## znf518a (Zinc finger protein 518A) in Xenopus laevis [A0A1L8FJ56]

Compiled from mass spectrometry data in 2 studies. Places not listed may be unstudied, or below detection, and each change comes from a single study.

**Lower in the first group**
• UV-C irradiated DNA vs untreated DNA [sperm chromatin re-isolated from Xenopus laevis egg extract]: 2.3x (n=4)

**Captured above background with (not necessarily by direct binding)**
• SCAI-C antibody pull-down vs control IgG [antibody pull-downs from Xenopus laevis egg extract]: quantified only in SCAI-C (n=4)
• DNA beads vs control [DNA-bead pull-downs from Xenopus laevis egg extract]: 3.5x (n=4)